# Proteasome activator complex subunit 2 (PSME2), Equus caballus

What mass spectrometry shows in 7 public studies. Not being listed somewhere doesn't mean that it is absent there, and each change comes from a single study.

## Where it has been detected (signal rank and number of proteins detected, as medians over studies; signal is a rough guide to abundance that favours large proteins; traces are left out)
endometrium | #230 of 2000 (1 study)
myofibroblasts | #700 of 3200 (1 study)
superficial digital flexor tendon | #1100 of 4600 (1 study)
common digital extensor tendon | #1100 of 3800 (1 study)
deep digital flexor tendon | #1300 of 3900 (1 study)
right ventricle | #1600 of 4600 (1 study)
right atrium | #1800 of 3900 (2 studies, 1500 to 2000)
left ventricle | #1900 of 4500 (1 study)
left atrium | #1600 of 3100 (3 studies, 1400 to 1900)
articular cartilage | #2000 of 3000 (1 study)